Albumin and globulin proteins in common wheat flour grown at field site OLI (rows 1–266 of 532)

Albumins and globulins, the salt-soluble proteins, were extracted from whole-kernel flour of several bread wheat (Triticum aestivum) varieties grown at a single field location. Bread wheat is hexaploid, carrying the A, B and D genomes. This fraction contains the alpha-amylase/trypsin inhibitors (ATIs), which are associated with baker's asthma and non-coeliac wheat sensitivity.

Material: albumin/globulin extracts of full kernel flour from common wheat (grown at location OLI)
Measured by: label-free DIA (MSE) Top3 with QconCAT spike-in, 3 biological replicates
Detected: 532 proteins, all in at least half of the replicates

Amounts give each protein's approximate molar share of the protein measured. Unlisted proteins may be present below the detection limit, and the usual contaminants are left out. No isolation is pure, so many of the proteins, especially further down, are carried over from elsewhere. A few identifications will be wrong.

id,name,abundance (%),seen in
P17314,Alpha-amylase/trypsin inhibitor CM3,9.7,3/3
AAI,Dimeric alpha-amylase inhibitor,6.7,3/3
wmai-0.28,Putative alpha-amylase inhibitor 0.28,3,3/3
Q5UHH8,0.19 dimeric alpha-amylase inhibitor,3,3/3
wtai-CM1,Alpha amylase inhibitor CM1,2.6,3/3
D2KFG9,Gliadin/avenin-like seed protein,2.3,3/3
wtai-CM2,Putative alpha-amylase inhibitor CM2,2.3,3/3
LOC542894,Bifunctional inhibitor/plant lipid transfer protein/seed storage helical domain-containing protein,2,3/3
B9VRI3,Alpha-amylase inhibitor CM16 subunit,1.9,3/3
TRITD_5Bv1G092570,Non-specific lipid-transfer protein,1.8,3/3
TRITD_4Bv1G206310,Beta-amylase,1.8,3/3
LOC543294,AAI domain-containing protein,1.7,3/3
P83207,Chymotrypsin inhibitor WCI,1.6,3/3
LOC123098890,AAI domain-containing protein,1.5,3/3
TRITD_4Bv1G004760,Uncharacterized protein,1.4,3/3
LOC123095638,Cupin type-1 domain-containing protein,1.4,3/3
TRITD_4Av1G201430,Uncharacterized protein,1.3,3/3
P82900,Non-specific lipid-transfer protein 2G,1.2,3/3
P16347,Endogenous alpha-amylase/subtilisin inhibitor,1.2,3/3
LOC123113644,Cupin type-1 domain-containing protein,1.1,3/3
LOC123105370,Cupin type-1 domain-containing protein,1.1,3/3
Gsp-1D,Grain softness protein,1.1,3/3
TRITD_5Av1G257530,Beta-amylase,1,2/3
LOC123102968,AAI domain-containing protein,0.91,3/3
LOC123099243,Beta-amylase,0.91,3/3
P82901,Non-specific lipid-transfer protein 2P,0.89,3/3
LOC123123158,Cupin type-1 domain-containing protein,0.88,3/3
LOC123184531,AAI domain-containing protein,0.81,3/3
Q9SQG4,PR-4,0.8,3/3
LOC123164258,chitinase,0.75,3/3
Q4Z8L7,Class II chitinase,0.72,3/3
TRITD_4Bv1G004800,Uncharacterized protein,0.7,3/3
LOC542896,Beta-amylase,0.68,3/3
LOC123095639,Cupin type-1 domain-containing protein,0.67,3/3
PR4,Pathogenesis-related protein 4,0.66,3/3
TRITD_5Bv1G231210,rRNA N-glycosidase,0.64,3/3
LOC123110140,Thaumatin-like protein,0.6,3/3
Q94G97,Gamma-gliadin,0.59,3/3
TRITD_4Av1G243510,Peroxidase,0.54,3/3
Q7X9M2,Beta-amylase,0.53,3/3
LOC123095072,AAI domain-containing protein,0.52,3/3
I6PWK7,Dimeric alpha-amylase inhibitor,0.51,2/3
TRITD_3Av1G277510,Peroxidase,0.48,3/3
Pinb-D1,Puroindoline b protein,0.44,3/3
AVNLA,Avenin-like a1,0.38,3/3
LOC123169965,AAI domain-containing protein,0.37,3/3
A0A3B5YTB0,Bifunctional inhibitor/plant lipid transfer protein/seed storage helical domain-containing protein,0.36,3/3
A0A1D5UB33,AAI domain-containing protein,0.36,3/3
TRIUR3_25662,Histone H4,0.35,3/3
J7K291,Alpha purothionin,0.33,3/3
B8YM21,Beta purothionin,0.32,3/3
LOC123180370,Uncharacterized protein,0.32,3/3
Q7X9J9,Progesterone binding protein,0.31,3/3
LOC123097754,Gamma-interferon-inducible lysosomal thiol reductase,0.29,3/3
Q6J162,S-type low molecular weight glutenin L4-292,0.29,3/3
TRITD_3Av1G277270,Peroxidase,0.28,3/3
A0A455QQ25,Alpha-gliadin,0.27,3/3
LOC123161966,Thaumatin-like protein,0.26,3/3
A4GFP8,Dimeric alpha-amylase inhibitor,0.26,2/3
A0A1P8DSF5,Alpha-gliadin storage protein,0.26,3/3
LOC123158906,chitinase,0.25,3/3
LOC123182352,Aldo_ket_red domain-containing protein,0.24,3/3
LOC100037548,SERPIN domain-containing protein,0.23,3/3
LOC123190733,Uncharacterized protein,0.23,3/3
LOC123093119,Cupin type-1 domain-containing protein,0.23,3/3
TRIUR3_09776,Non-specific lipid-transfer protein 2G,0.23,3/3
TRITD_4Av1G125870,Uncharacterized protein,0.23,3/3
LOC542887,Thaumatin-like protein,0.22,3/3
LOC123147162,Chitin-binding type-1 domain-containing protein,0.22,3/3
TRITD_1Av1G179140,Histone H4,0.21,3/3
TRITD_1Av1G143760,Uncharacterized protein,0.21,3/3
Gsp1A,Grain softness protein,0.21,3/3
m-1,M-1,0.2,3/3
TRITD_1Av1G028650,CENP-T_C domain-containing protein,0.2,3/3
LOC123076946,SHSP domain-containing protein,0.2,2/3
alphaCENH3,Centromeric histone H3,0.19,3/3
TRITD_4Av1G045640,Uncharacterized protein,0.19,3/3
A5A4L4,Avenin-like b6,0.19,3/3
LOC123150303,Bifunctional inhibitor/plant lipid transfer protein/seed storage helical domain-containing protein,0.19,3/3
bd27k,Tri a Bd 27K,0.19,3/3
P81713,Bowman-Birk type trypsin inhibitor,0.18,3/3
TRITD_2Bv1G043230,Superoxide dismutase,0.18,3/3
LOC123122480,Secretory protein,0.17,3/3
Gli-B2-11,Alpha-gliadin,0.17,2/3
LOC123182837,Uncharacterized protein,0.17,3/3
A0A0K0KDM6,High molecular weight glutenin subunit 1Dy3,0.17,3/3
glo-3B,Globulin 3B,0.16,3/3
LOC123150111,Peroxidase,0.16,3/3
TRITD_7Av1G275330,Chitin-binding type-1 domain-containing protein,0.16,2/3
F8SGM4,Low-molecular-weight glutenin subunit,0.15,3/3
A0A3B6SRT8,Histone H2B,0.15,3/3
LOC123125277,Knot1 domain-containing protein,0.15,3/3
LOC123162394,SHSP domain-containing protein,0.15,3/3
LOC123081690,Cupin type-1 domain-containing protein,0.14,3/3
TRITD_7Av1G008200,AAI domain-containing protein,0.14,3/3
glu-3,LMW-GS,0.14,3/3
LOC123108206,rRNA N-glycosidase,0.14,3/3
TRITD_1Bv1G177800,AAI domain-containing protein,0.14,3/3
LOC123157961,Aldose 1-epimerase,0.14,3/3
TRITD_1Bv1G135990,Uncharacterized protein,0.14,3/3
PDF16,Defensin,0.14,3/3
TRITD_7Bv1G146550,Uncharacterized protein,0.14,3/3
LOC123081860,Gamma-interferon-inducible lysosomal thiol reductase,0.14,3/3
TRAES_3BF063200010CFD_c1,Core Histone H2A/H2B/H3 domain-containing protein,0.14,3/3
A0A3B5YRR0,Chymotrypsin inhibitor-2,0.13,3/3
G8CN59,Methanethiol oxidase,0.13,3/3
A0A0M5JZA8,LEA3,0.13,3/3
TRITD_2Av1G034290,Sod_Cu domain-containing protein,0.13,3/3
LOC123148883,AAI domain-containing protein,0.13,3/3
A7UME2,Xylanase inhibitor 725ACCN,0.13,3/3
TRITD_1Av1G143780,Uncharacterized protein,0.13,3/3
Q0Q5D4,Globulin 1,0.13,3/3
LOC123125934,BOWMAN_BIRK domain-containing protein,0.13,3/3
LOC125537024,Globulin,0.12,3/3
TRITD_1Av1G008410,Uncharacterized protein,0.12,3/3
TRITD_5Bv1G218230,H15 domain-containing protein,0.11,3/3
LOC123074592,Uncharacterized protein,0.11,3/3
TRITD_1Bv1G048970,40S ribosomal protein S4,0.11,3/3
P12783,"Phosphoglycerate kinase, cytosolic",0.11,3/3
TRITD_2Bv1G025720,Elongation factor 1-alpha,0.11,3/3
LOC123181082,Malate dehydrogenase,0.11,3/3
T1M110,Histone domain-containing protein,0.11,3/3
LOC123096020,Dehydrin,0.11,3/3
E6Y2L2,Salt tolerant correlative protein,0.11,3/3
TRITD_2Bv1G089710,Beta-amylase,0.11,3/3
D3JUT3,Xylanase inhibitor protein I,0.11,3/3
LOC123083417,Bifunctional inhibitor/plant lipid transfer protein/seed storage helical domain-containing protein,0.11,3/3
TRITD_5Bv1G186950,SERPIN domain-containing protein,0.1,3/3
LOC123143676,Uncharacterized protein,0.1,3/3
TRIUR3_05314,Uncharacterized protein,0.1,3/3
TRITD_5Av1G220580,H15 domain-containing protein,0.1,3/3
A0A3B6DFQ8,Tr-type G domain-containing protein,0.1,3/3
A0A3B5YRG3,Dehydroascorbate reductase,0.1,3/3
LOC123088596,Bifunctional inhibitor/plant lipid transfer protein/seed storage helical domain-containing protein,0.099,3/3
LOC123158928,SMP domain-containing protein,0.097,3/3
LOC123099930,Cupin type-1 domain-containing protein,0.097,3/3
Q52NZ6,Low molecular weight glutenin subunit,0.095,3/3
ald,Fructose-bisphosphate aldolase,0.095,3/3
TRITD_2Av1G223060,Uncharacterized protein,0.093,3/3
Q43691,Trypsin/alpha-amylase inhibitor CMX2,0.093,3/3
A0A3B6QJN8,Ubiquitin-like domain-containing protein,0.093,3/3
TRITD_7Av1G088430,Uncharacterized protein,0.092,3/3
TRITD_3Av1G173680,Chitin-binding type-1 domain-containing protein,0.092,3/3
TRITD_3Bv1G023780,Uncharacterized protein,0.092,3/3
A0A3B6U775,AAI domain-containing protein,0.092,3/3
LOC100415869,Peroxiredoxin,0.09,3/3
TRIUR3_32340,Luminal-binding protein 3,0.09,3/3
35D7.3,Oleosin,0.09,3/3
P0CZ05,Avenin-like b2,0.089,2/3
TRITD_1Bv1G162470,Uncharacterized protein,0.088,3/3
TRITD_1Bv1G001870,AAI domain-containing protein,0.088,3/3
LOC542987,"Triosephosphate isomerase, cytosolic",0.088,3/3
LOC123086265,Heat shock cognate 70 kDa protein,0.087,3/3
LOC123159855,Uncharacterized protein,0.087,3/3
LOC123088391,AAI domain-containing protein,0.086,3/3
A0A3B6GUP3,Heat shock protein 70,0.086,3/3
TRITD_7Bv1G228880,Glyco_hydro_19_cat domain-containing protein,0.085,3/3
LOC123092206,Cupin type-1 domain-containing protein,0.084,3/3
A0A3B6TW80,Knottins-like domain-containing protein,0.083,3/3
TRIUR3_07685,Bifunctional inhibitor/plant lipid transfer protein/seed storage helical domain-containing protein,0.083,3/3
LOC123134029,BOWMAN_BIRK domain-containing protein,0.081,3/3
TRITD_5Av1G005750,Uncharacterized protein,0.081,3/3
PER1,1-Cys peroxiredoxin PER1,0.08,3/3
TRITD_5Av1G160400,Uncharacterized protein,0.079,3/3
TRITD_6Bv1G014610,AAI domain-containing protein,0.079,2/3
LOC123066247,Uncharacterized protein,0.079,3/3
LOC123125679,Bifunctional inhibitor/plant lipid transfer protein/seed storage helical domain-containing protein,0.079,3/3
D0ES83,Gamma gliadin,0.079,3/3
LOC123081580,Uncharacterized protein,0.078,3/3
LOC123128248,Nucleoside diphosphate kinase,0.077,3/3
TRIUR3_24891,Uncharacterized protein,0.077,3/3
P27807,Histone H2B.1,0.077,3/3
LOC123122378,Knot1 domain-containing protein,0.076,3/3
GAPC3,Glyceraldehyde-3-phosphate dehydrogenase,0.076,3/3
P08489,"Glutenin, high molecular weight subunit PW212",0.076,3/3
Gli-B2-9,Alpha-gliadin,0.075,3/3
TRITD_5Av1G192450,UTP--glucose-1-phosphate uridylyltransferase,0.074,3/3
LOC123182917,Uncharacterized protein,0.074,3/3
TRITD_4Av1G054470,Uncharacterized protein,0.073,3/3
LOC123187446,PH domain-containing protein,0.073,3/3
TRITD_2Av1G240910,Uncharacterized protein,0.072,3/3
A0A4D6DJB4,Superoxide dismutase,0.071,3/3
TRIUR3_16233,"Alpha-1,4-glucan-protein synthase",0.071,3/3
A0A3B6KPH4,Dehydrin,0.071,3/3
LOC123107821,SMP domain-containing protein,0.07,3/3
P20159,Defensin-like protein 2,0.07,3/3
xi-IIB,Xylanase inhibitor,0.069,3/3
A0A1P8DTB4,Alpha-gliadin storage protein,0.069,3/3
LOC123097869,Histone H2A,0.069,3/3
s-2,S-2,0.069,3/3
TRITD_6Av1G214650,Uncharacterized protein,0.068,3/3
B5A8A6,Glutaredoxin,0.067,3/3
TRITD_1Av1G156270,Uncharacterized protein,0.066,3/3
LOC123045995,Glutaredoxin domain-containing protein,0.066,3/3
LOC123176155,rRNA N-glycosidase,0.066,3/3
Pina-D1,Puroindoline a,0.065,3/3
A0A1P8DSP3,Alpha-gliadin storage protein,0.064,3/3
LOC542830,Secretory protein,0.063,3/3
LMW-GS,Low-molecular-weight glutenin subunit,0.062,3/3
LOC123046487,Uncharacterized protein,0.062,2/3
T1NNA6,Uncharacterized protein,0.062,3/3
A0A455QSC4,Alpha-gliadin,0.061,2/3
LOC123079991,Fructose-bisphosphate aldolase,0.061,3/3
A0A3B5Y316,Non-specific lipid-transfer protein,0.061,3/3
TRITD_4Bv1G040400,Uncharacterized protein,0.061,3/3
LOC123141109,Endoglucanase,0.061,3/3
A0A3B6A1L0,Uncharacterized protein,0.06,3/3
Q7XYF0,Seed storage protein,0.06,3/3
P30569,EC protein I/II,0.06,3/3
LOC123087337,Zeamatin-like protein,0.06,3/3
LOC123187684,"4-hydroxy-7-methoxy-3-oxo-3,4-dihydro-2H-1,4-benzoxazin-2-yl glucosidebeta-D-glucosidase",0.06,3/3
LOC543318,Beta-amylase,0.059,3/3
LOC123170103,BOWMAN_BIRK domain-containing protein,0.059,3/3
LOC123049859,Uncharacterized protein,0.059,2/3
TRITD_4Av1G184810,Uncharacterized protein,0.059,3/3
P20158,Defensin-like protein 1,0.058,2/3
TRAES_3BF048500040CFD_c1,Uncharacterized protein,0.058,3/3
TRIUR3_14372,Histone H2A,0.058,3/3
A0A3B5Y3E4,Aldo_ket_red domain-containing protein,0.058,3/3
TRITD_5Bv1G244110,AAI domain-containing protein,0.057,3/3
TRIUR3_11987,60S acidic ribosomal protein P1,0.057,3/3
A0A3B6GV05,Phytocyanin domain-containing protein,0.056,3/3
LOC123104012,Uncharacterized protein,0.056,3/3
LOC123134215,lactoylglutathione lyase,0.056,3/3
TRITD_2Bv1G089680,Beta-amylase,0.056,3/3
TRITD_4Av1G050690,Tr-type G domain-containing protein,0.055,3/3
TRITD_4Bv1G037520,Thioredoxin domain-containing protein,0.055,3/3
Q0ZCB0,Low molecular weight glutenin subunit,0.054,3/3
TRIUR3_01436,Calmodulin-related protein,0.054,3/3
xi-IIA,Xylanase inhibitor,0.054,3/3
LOC123185520,SHSP domain-containing protein,0.054,3/3
LOC123132047,Endoglucanase,0.054,3/3
PDI,Protein disulfide-isomerase,0.053,3/3
Gbl1,Storage protein,0.053,3/3
TRITD_1Av1G207570,Uncharacterized protein,0.053,3/3
TRIUR3_18522,Glutathione S-transferase DHAR2,0.053,3/3
A7LM55,Peptidyl-prolyl cis-trans isomerase,0.053,3/3
LOC123040769,Cysteine proteinase inhibitor,0.053,3/3
LOC123085798,Cupin type-1 domain-containing protein,0.052,3/3
A0A3B6H789,Pectin acetylesterase,0.052,3/3
D2KFH1,Avenin-like a4,0.051,2/3
TRITD_5Av1G157760,HATPase_c domain-containing protein,0.051,3/3
PDF26,Defensin,0.051,2/3
LOC100146095,Cupin type-1 domain-containing protein,0.05,3/3
T1MC80,NAC-A/B domain-containing protein,0.05,3/3
Gsp-1A,Grain softness protein,0.05,3/3
TRITD_7Bv1G120760,Glyceraldehyde-3-phosphate dehydrogenase,0.05,3/3
LOC101290610,"4-hydroxy-7-methoxy-3-oxo-3,4-dihydro-2H-1,4-benzoxazin-2-yl glucosidebeta-D-glucosidase",0.049,3/3
TRIUR3_05089,Globulin-1 S allele,0.049,3/3
TRITD_4Av1G212260,Enolase_N domain-containing protein,0.049,3/3
TRITD_3Av1G031020,Histone H2A,0.049,2/3
TRITD_4Av1G156730,Uncharacterized protein,0.048,3/3
LOC123074307,Uncharacterized protein,0.047,3/3
LOC123095197,SMP domain-containing protein,0.047,3/3
LOC123059798,Uncharacterized protein,0.047,3/3
A0A3B6ER07,Peptidase A1 domain-containing protein,0.046,3/3
Q9S876,Non-specific lipid-transfer protein,0.046,3/3
tlxi,Thaumatin-like xylanase inhibitor,0.046,3/3
A0A3B6SQW0,Bifunctional inhibitor/plant lipid transfer protein/seed storage helical domain-containing protein,0.046,3/3
LOC123128089,60S ribosomal protein L12,0.046,3/3
LOC123105027,Beta-glucosidase,0.045,3/3
Gli-2,Alpha/beta-gliadin,0.045,3/3
LOC123182954,ATP synthase subunit beta,0.045,3/3
TRITD_1Av1G205490,Uncharacterized protein,0.044,3/3
CAMPLR22A2D_LOCUS2891,Uncharacterized protein,0.044,3/3
LOC123084873,SMP domain-containing protein,0.044,3/3

CM3, the dimeric 0.19 inhibitor and the monomeric 0.28 inhibitor rank near the top; the 0.28 inhibitor is expected for a genome set that includes the D genome. Puroindoline b, the D-genome protein that governs grain texture, is also detected.